Maize leaf metabolites after Cochliobolus heterostrophus infection versus mock in heat-recovered plants

Maize seedlings were heat-stressed at 38°C and then returned to 28°C. They were spot-inoculated on the third leaf with either the southern leaf blight fungus Cochliobolus heterostrophus or a mock solution, and leaves were harvested 72 hours later. A targeted metabolite panel was measured by UHPLC-Orbitrap mass spectrometry in positive mode. Prior heat stress is reported to make maize more susceptible to this fungus.

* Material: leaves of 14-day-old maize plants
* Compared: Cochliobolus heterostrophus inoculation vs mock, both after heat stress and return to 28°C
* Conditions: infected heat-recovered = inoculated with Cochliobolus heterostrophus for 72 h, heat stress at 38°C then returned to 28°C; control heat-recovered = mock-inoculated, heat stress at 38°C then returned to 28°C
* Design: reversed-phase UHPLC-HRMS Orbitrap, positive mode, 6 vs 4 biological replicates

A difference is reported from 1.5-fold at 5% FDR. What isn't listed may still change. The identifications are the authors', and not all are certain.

Of 48 compounds tested, 24 were higher and 3 lower in “infected heat-recovered” than in “control heat-recovered”.

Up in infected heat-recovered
* Chlorogenic acid	1100-fold, 6/6 agree, q=3e-06
* Naringenin	75-fold, 6/6 agree, q=8e-06
* Arginine	66-fold, 6/6 agree, q=6e-06
* p-Coumaric acid	33-fold, 6/6 agree, q=3e-06
* Abscisic acid	19-fold, 6/6 agree, q=9e-05
* Isocitric acid	11-fold, 6/6 agree, q=6e-06
* Phenylalanine	7.9-fold, 6/6 agree, q=3e-05
* Isoleucine	6.8-fold, 6/6 agree, q=9e-05
* Glyceraldehyde	6.8-fold, 6/6 agree, q=0.03
* Leucine	6.8-fold, 6/6 agree, q=8e-05
* Tryptophan	6-fold, 6/6 agree, q=0.0002
* NAD+	5.9-fold, 6/6 agree, q=0.0009
* Tyrosine	4.9-fold, 6/6 agree, q=9e-05
* Anthranilic acid	4.4-fold, 6/6 agree, q=0.0006
* Histidine	4.3-fold, 6/6 agree, q=9e-05
* Lysine	3.6-fold, 6/6 agree, q=9e-05
* Ferulic acid	3.5-fold, 6/6 agree, q=0.001
* Succinic acid	3.4-fold, 6/6 agree, q=0.001
* Glucosamine	2.9-fold, 6/6 agree, q=0.0002
* 2-Benzoxazolinone	2.8-fold, 6/6 agree, q=0.009
* cis-Aconitic acid	2.5-fold, 6/6 agree, q=0.02
* Serine	2.3-fold, 6/6 agree, q=0.003
* Glutamine	2.1-fold, 6/6 agree, q=0.02
* Threonine	2-fold, 6/6 agree, q=0.02

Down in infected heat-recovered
* 3-Phosphoglyceric acid	9.4-fold, 6/6 agree, q=0.003
* myo-Inositol	4.5-fold, 6/6 agree, q=0.02
* Aspartic acid	1.9-fold, 6/6 agree, q=0.03

Chlorogenic acid, naringenin and p-coumaric acid rise steeply, reflecting induction of the phenylpropanoid pathway, and its precursors phenylalanine and tyrosine also increase. The very large fold for chlorogenic acid likely reflects a very low level in mock leaves. Infected samples contain lesion tissue and fungal material.